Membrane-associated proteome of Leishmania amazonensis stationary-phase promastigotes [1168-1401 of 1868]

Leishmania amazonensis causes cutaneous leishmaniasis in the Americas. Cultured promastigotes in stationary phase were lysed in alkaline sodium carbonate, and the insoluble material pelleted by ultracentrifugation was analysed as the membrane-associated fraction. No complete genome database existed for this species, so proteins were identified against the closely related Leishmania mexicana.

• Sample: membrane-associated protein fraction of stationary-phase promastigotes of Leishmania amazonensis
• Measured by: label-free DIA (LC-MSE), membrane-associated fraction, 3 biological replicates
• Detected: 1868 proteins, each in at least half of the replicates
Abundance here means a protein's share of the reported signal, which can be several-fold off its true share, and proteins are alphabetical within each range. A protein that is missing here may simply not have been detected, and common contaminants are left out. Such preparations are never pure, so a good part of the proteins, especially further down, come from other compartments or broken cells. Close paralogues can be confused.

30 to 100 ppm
• LinJ.01.0510, long-chain-fatty-acid-CoA ligase, putative
• LinJ.02.0670, hypothetical protein, conserved
• LinJ.02.0680, ATP-dependent Clp protease subunit, heat shock protein 78 (HSP78), putative
• LinJ.05.0890, CPSF A subunit region, putative
• LinJ.05.0960, metallo-peptidase, Clan M-, Family M49
• LinJ.08.0210, Inositol phosphosphingolipids phospholipase C
• LinJ.08.0950, cathepsin L-like protease
• LinJ.09.0500, hypothetical protein, conserved
• LinJ.09.0940, phospholipid transporting ATPase-like protein, putative
• LinJ.09.1630, hypothetical protein, conserved
• LinJ.11.1200, SKP1-like protein
• LinJ.13.0220, ras-related protein RAB5B, putative
• LinJ.13.0290, Flagellar radial spoke protein 4/6
• LinJ.15.0170, protein phosphatase 2C, putative
• LinJ.16.0120, Phosphotransferase enzyme family, putative
• LinJ.18.1360, pyruvate dehydrogenase E1 component alpha subunit, putative
• LinJ.19.0220, Complex 1 protein (LYR family), putative
• LinJ.21.0400, mitochondrial processing peptidase alpha subunit, putative
• LinJ.21.0980, hypoxanthine-guanine phosphoribosyltransferase
• LinJ.22.0590, NADH-cytochrome b5 reductase, putative
• LinJ.22.1180, hypothetical protein, conserved (fragment)
• LinJ.23.0580, acetyl-CoA synthetase, putative
• LinJ.24.0740, signal recognition particle, putative
• LinJ.24.1560, translationally controlled tumor protein (TCTP), putative
• LinJ.24.2060, STOP axonemal protein, putative
• LinJ.25.0500, RNA-binding protein, putative, UPB1
• LinJ.25.1010, dynein heavy chain, putative
• LinJ.25.2140, Stage II sporulation protein E (SpoIIE), putative
• LinJ.26.1220, heat shock protein 70-related protein
• LinJ.26.1460, hypothetical protein, conserved
• LinJ.26.1520, glutaredoxin, putative
• LinJ.26.1950, microtubule-associated protein, putative
• LinJ.27.0830, ATP-binding cassette protein subfamily A, member 8, putative
• LinJ.27.1650, Cytoplasmic dynein 2 heavy chain (DYNC2H2), putative
• LinJ.27.1940, D-lactate dehydrogenase-like protein
• LinJ.27.2350, heat shock protein DNAJ, putative
• LinJ.27.2530, radial spoke protein 3, putative
• LinJ.28.1310, luminal binding protein 1 (BiP), putative
• LinJ.28.2700, acyl-CoA dehydrogenase, putative
• LinJ.29.0020, transcription factor-like protein
• LinJ.29.1330, Hsp70 protein/TPR repeat, putative
• LinJ.29.1360, atp-dependent chaperone
• LinJ.29.2250, C-8 sterol isomerase-like protein
• LinJ.30.0490, bystin, putative
• LinJ.30.2990, glyceraldehyde 3-phosphate dehydrogenase, glycosomal
• LinJ.30.3700, Component of motile flagella protein 46
• LinJ.31.2340, hypothetical protein, conserved
• LinJ.32.0280, hypothetical protein, conserved
• LinJ.32.2350, U5 small nuclear ribonucleoprotein component, putative
• LinJ.32.3200, leucine-rich repeat protein, putative
• LinJ.32.3680, hypothetical protein, conserved
• LinJ.33.1720, hypothetical protein, conserved
• LinJ.33.2560, hypothetical protein, conserved
• LinJ.33.2690, Unc104-like kinesin, putative
• LinJ.34.0700, flagellar attachment zone protein, putative
• LinJ.35.3030, chaperone protein DnaJ, putative
• LinJ.35.4660, phosphatidylserine decarboxylase, putative
• LinJ.36.0470, hypothetical protein, conserved
• LinJ.36.3630, 2-oxoglutarate dehydrogenase E1 component, putative
• LinJ.36.5570, hypothetical protein, conserved
• LinJ.36.6140, ras-like small GTPases, putative
• LinJ.36.7320, eukaryotic translation initiation factor 3 subunit c
• LmxM.01.0520, long-chain-fatty-acid-CoA ligase, putative
• LmxM.01.0620, hypothetical protein, conserved
• LmxM.01.0650, mitochondrial-processing peptidase subunit beta, putative
• LmxM.01.0690, PLAC8 family, putative
• LmxM.02.0360, casein kinase II, alpha chain, putative
• LmxM.02.0650, hypothetical protein, conserved
• LmxM.02.0740, peptidyl dipeptidase, putative
• LmxM.03.0320, hypothetical protein, conserved
• LmxM.04.0270, Mitochondrial 39-S ribosomal protein L47 (MRP-L47), putative
• LmxM.04.0810, Pescadillo N-terminus/BRCA1 C Terminus (BRCT) domain containing protein, putative
• LmxM.04.1150, hypothetical protein, conserved
• LmxM.05.0560, hypothetical protein, conserved
• LmxM.05.0780, hypothetical protein, conserved
• LmxM.05.0860, hypothetical protein, conserved
• LmxM.05.1190, hypothetical protein, conserved
• LmxM.06.0370, glutamine synthetase, putative
• LmxM.06.0650, lanosterol synthase, putative
• LmxM.07.0570, hypothetical protein, conserved
• LmxM.07.0850, ubiquitin-protein ligase, putative
• LmxM.07.1110, hypothetical protein, conserved
• LmxM.07.1130, hypothetical protein, conserved
• LmxM.08.1200, MIX protein
• LmxM.08_29.0270, hypothetical protein
• LmxM.08_29.0870, hypothetical protein, conserved
• LmxM.08_29.0880, ADP-ribosylation factor-like protein 3A, putative
• LmxM.08_29.1310, carnitine/choline acetyltransferase, putative
• LmxM.08_29.1540, hypothetical protein, conserved
• LmxM.08_29.2240, Aminopeptidase M1, putative
• LmxM.08_29.2310, enoyl-CoA hydratase/isomerase-like protein
• LmxM.09.0770, oligopeptidase b
• LmxM.09.1350, hypothetical protein, conserved
• LmxM.10.0890, FKBP-type peptidyl-prolyl cis-trans isomerase, putative
• LmxM.10.0960, hypothetical protein, conserved
• LmxM.10.1280, Protein of unknown function (DUF1861), putative
• LmxM.11.0140, hypothetical protein, conserved
• LmxM.11.0210, acidocalcisomal pyrophosphatase
• LmxM.11.0800, hypothetical protein, conserved
• LmxM.13.0090, metallo-peptidase, Clan MA(E) Family M32
• LmxM.13.1130, Uncharacterised ACR, YagE family COG1723, putative
• LmxM.13.1620, squalene monooxygenase-like protein
• LmxM.14.0190, Thioredoxin-like, putative
• LmxM.14.0440, pyridine nucleotide-disulphide oxidoreductase, putative
• LmxM.14.1370, tyrosyl-tRNA synthetase, putative
• LmxM.15.0240, sterol carrier protein, putative
• LmxM.15.0690, hypothetical protein, conserved
• LmxM.16.0520, hypothetical protein, conserved
• LmxM.16.0810, hypothetical protein, conserved
• LmxM.16.0980, hypothetical protein, conserved
• LmxM.16.1180, delta-coat protein, putative
• LmxM.16.1380, small GTPase, putative
• LmxM.16.1410, hypothetical protein, conserved
• LmxM.17.0190, receptor-type adenylate cyclase, putative
• LmxM.17.0235, receptor-type adenylate cyclase b
• LmxM.17.0980, Mak10 subunit, NatC N(alpha)-terminal acetyltransferase, putative
• LmxM.17.1300, hypothetical protein, conserved
• LmxM.18.0060, hypothetical protein, conserved
• LmxM.18.0380, hypothetical protein, conserved
• LmxM.18.0550, hypothetical protein, conserved
• LmxM.18.0610, metallo-peptidase, Clan MA(E), Family M41
• LmxM.18.1480, NADH-ubiquinone oxidoreductase complex I subunit, putative
• LmxM.19.0240, hypothetical protein, conserved
• LmxM.19.0340, hypothetical protein, conserved
• LmxM.19.0440, nucleosome assembly protein, putative
• LmxM.19.0770, SNARE protein, putative
• LmxM.19.1040, phenylalanyl-tRNA synthetase, putative
• LmxM.20.0230, transmembrane protein, putative
• LmxM.20.1140, protein transport protein YIF1, putative
• LmxM.21.0810, methionyl-tRNA synthetase, putative
• LmxM.21.1290, vesicle-associated membrane protein, putative
• LmxM.21.1620, mitochondrial RNA binding complex 1 subunit, putative
• LmxM.21.1660, mitochondrial structure specific endonuclease I (SSE-1), putative
• LmxM.21.1830, proteasome subunit alpha type-5, putative
• LmxM.22.0470, Putative tRNA binding domain containing protein, putative
• LmxM.22.0480, Dynamin family, putative
• LmxM.22.0790, translation initiation factor SUI1, putative
• LmxM.22.0870, ribosomal protein L22p/L17e, putative
• LmxM.22.0930, mitochondrial chaperone, putative
• LmxM.22.1360, farnesyl pyrophosphate synthase, putative
• LmxM.22.1370, intraflagellar transport protein-like protein
• LmxM.23.0040, tryparedoxin peroxidase
• LmxM.23.0170, hypothetical protein, conserved
• LmxM.23.0210, ATP-binding cassette protein subfamily C, member 1, putative
• LmxM.23.0810, actin interacting protein-like protein
• LmxM.23.0830, Na/H antiporter-like protein
• LmxM.23.0950, metallo-peptidase, Clan MF, Family M17
• LmxM.23.1120, hypothetical protein, unknown function
• LmxM.23.1630, hypothetical protein, conserved
• LmxM.24.0130, WD40/YVTN repeat-like-containing protein
• LmxM.24.1970, Nucleoporin NUP76
• LmxM.25.0160, hypothetical protein, conserved
• LmxM.25.0910, cyclophilin a, putative
• LmxM.25.0990, hypothetical protein, conserved
• LmxM.25.1460, cAMP response protein, putative
• LmxM.26.0010, brix domain containing-like protein
• LmxM.26.0940, DnaJ domain/Domain of unknown function (DUF3395), putative
• LmxM.26.1120, axonemal dynein light chain, putative
• LmxM.26.1200, DnaJ domain containing protein, putative
• LmxM.26.1490, hypothetical protein, unknown function
• LmxM.26.2410, hypothetical protein, conserved
• LmxM.27.0060, hypothetical protein, conserved
• LmxM.27.0090, cytochrome p450-like protein
• LmxM.27.1110, guide RNA-binding protein of 21 kDa
• LmxM.27.1310, arginyl-tRNA synthetase, putative
• LmxM.27.1730, hypothetical protein, conserved
• LmxM.27.1870, trypanothione synthetase
• LmxM.28.0380, saccharopine dehydrogenase, putative
• LmxM.28.0710, SNARE associated Golgi protein, putative
• LmxM.28.2030, NADH dehydrogenase subunit NB6M, putative
• LmxM.28.2420, 2-oxoglutarate dehydrogenase, E2 component, dihydrolipoamide succinyltransferase, putative
• LmxM.29.0180, 2-hydroxy-3-oxopropionate reductase, putative
• LmxM.29.0650, hypothetical protein, conserved
• LmxM.29.0810, AdoMet dependent proline di-methyltransferase, putative
• LmxM.29.1250, pyridoxal kinase, putative
• LmxM.29.2050, ferric reductase transmembrane protein-like protein
• LmxM.29.2900, aldehyde dehydrogenase, putative
• LmxM.30.1070, biotin/lipoate protein ligase-like protein
• LmxM.30.1280, p-glycoprotein e, putative
• LmxM.30.2740, Endoplasmic Reticulum-Golgi Intermediate Compartment (ERGIC)/Endoplasmic reticulum vesicle transporter, putative
• LmxM.30.2960, Repressor of differentiation kinase 2, putative
• LmxM.30.3130, methylcrotonoyl-coa carboxylase biotinylated subunitprotein-like protein
• LmxM.31.0020, nuclear segregation protein, putative
• LmxM.31.0630, AmmeMemoRadiSam system protein A/uncharacterized protein, PH0010 family, putative
• LmxM.31.0950, Staphylococcal nuclease homologue/Tudor domain containing protein, putative
• LmxM.31.1060, Dynein intermediate chain, axonemal
• LmxM.31.2180, eukaryotic translation initiation factor 3 subunit k
• LmxM.31.2680, hypothetical protein, conserved
• LmxM.31.2900, outer dynein arm docking complex, putative
• LmxM.31.3910, Endoplasmic Reticulum-Golgi Intermediate Compartment (ERGIC)/Endoplasmic reticulum vesicle transporter, putative
• LmxM.32.0210, hypothetical protein, unknown function
• LmxM.32.0450, hypothetical protein, conserved
• LmxM.32.0765, hypothetical protein, conserved
• LmxM.32.1380, mitogen activated protein kinase, putative
• LmxM.32.2050, hypothetical protein, conserved
• LmxM.32.2500, Radial spokehead-like protein, putative
• LmxM.33.0030, protein kinase, putative
• LmxM.33.0050, Cleft lip and palate transmembrane protein 1 (CLPTM1), putative
• LmxM.33.0080, glucose-6-phosphate dehydrogenase
• LmxM.33.0410, hypothetical protein, conserved
• LmxM.33.0710, hypothetical protein, conserved
• LmxM.33.0840, translation elongation factor 1-beta, putative
• LmxM.33.2730, GPI transamidase subunit 16, putative
• LmxM.33.3500, ruvb-like 1 DNA helicase, putative
• LmxM.33.3520, peroxisome biosynthesis protein-like protein
• LmxM.33.3740, serine palmitoyltransferase-like protein
• LmxM.33.4310, coatomer alpha subunit, putative
• LmxM.34.0190, NLI interacting factor-like phosphatase, putative
• LmxM.34.0830, NADH-dependent fumarate reductase-like protein
• LmxM.34.1150, oligosaccharyl transferase-like protein
• LmxM.34.1160, oligosaccharyl transferase subunit, putative
• LmxM.34.1590, hypothetical protein, conserved
• LmxM.34.1670, 60S ribosomal protein L26, putative
• LmxM.34.2900, hypothetical protein, conserved
• LmxM.34.3540, pre-rRNA-processing protein PNO1, putative
• LmxM.34.3620, iron-sulfur cluster assembly protein, putative
• LmxM.34.3850, 30S Ribosomal protein S17-like protein
• LmxM.34.4720, glycine cleavage system H protein, putative
• LmxM.34.4970, hypothetical protein, conserved
• LmxM.34.5270, WD domain, G-beta repeat, putative
• LmxM.36.0570, Elongation factor G1, mitochondrial, putative
• LmxM.36.0740, hypothetical protein, conserved
• LmxM.36.1600, proteasome subunit alpha type-1, putative
• LmxM.36.1860, Ribosomal protein S5, C-terminal domain containing protein, putative
• LmxM.36.2270, hypothetical protein, unknown function
• LmxM.36.2310, Mitochondrial ribosomal protein S18, putative
• LmxM.36.3260, hypothetical protein, conserved
• LmxM.36.3840, glycyl tRNA synthetase, putative
• LmxM.36.3850, Snf7, putative
• LmxM.36.4010, hypothetical protein, conserved
• LmxM.36.4450, mitochondrial intermediate peptidase, putative
• LmxM.36.5140, VHS domain containing protein, putative
• LmxM.36.5340, hypothetical protein, conserved
• LmxM.36.5390, phosphoribosylpyrophosphate synthetase, putative